Title: MKI67 FHA domain-interacting nucleolar phosphoprotein (nifk) in Danio rerio [Q8JIY8]

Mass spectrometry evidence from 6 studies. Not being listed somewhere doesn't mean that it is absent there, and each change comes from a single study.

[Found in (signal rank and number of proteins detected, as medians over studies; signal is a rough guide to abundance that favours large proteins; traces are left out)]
- PAC2 cells [#1000 of 6400 (1 study)]
- liver [#1400 of 5200 (1 study)]
- larval trunk [#2700 of 5700 (1 study)]
- embryo [#2900 of 5700 (2 studies, 2500 to 3300)]
- larva [#3400 of 6000 (1 study)]

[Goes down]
- zebrafish PAC2 embryonic cell line cultured cells | day 14 (stationary phase) vs day 8 (exponential phase) | 1.5× (n=4)
- zebrafish PAC2 embryonic cell line cultured cells | day 28 (late stationary phase) vs day 4 (early exponential phase) | 2.5× (n=3)
- zebrafish PAC2 embryonic cell line cultured cells | day 18 (early stationary phase) vs day 7 (mid-exponential phase) | 2.3× (n=3)